# CHLRE_36g759647v5 – Sucrose phosphatase-like domain-containing protein in Chlamydomonas reinhardtii

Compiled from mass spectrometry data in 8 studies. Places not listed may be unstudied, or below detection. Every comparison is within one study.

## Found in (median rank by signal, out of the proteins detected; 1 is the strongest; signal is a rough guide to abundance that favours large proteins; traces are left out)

  cultured cells — #1700 of 4400 (6 studies, 1300 to 2200)

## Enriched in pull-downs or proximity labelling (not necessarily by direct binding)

  HA-tagged uL5 pull-down (chloramphenicol) vs untagged control pull-down [anti-HA pull-downs from Chlamydomonas reinhardtii cells]: quantified only in uL5 chloramphenicol (n=3)
  uL5c-HA pull-down vs untagged control, both at 25 °C [anti-HA pull-downs of plastid ribosomes (uL5c-HA) from Chlamydomonas reinhardtii CC-1690 cells vs anti-HA pull-downs from Chlamydomonas reinhardtii CC-1690 cells without HA-tagged protein]: quantified only in L5-HA 25C (n=3)
  uL5c-HA pull-down vs untagged control, both after 15 min at 40 °C [anti-HA pull-downs of plastid ribosomes (uL5c-HA) from Chlamydomonas reinhardtii CC-1690 cells vs anti-HA pull-downs from Chlamydomonas reinhardtii CC-1690 cells without HA-tagged protein]: quantified only in L5-HA 15 min heat (n=3)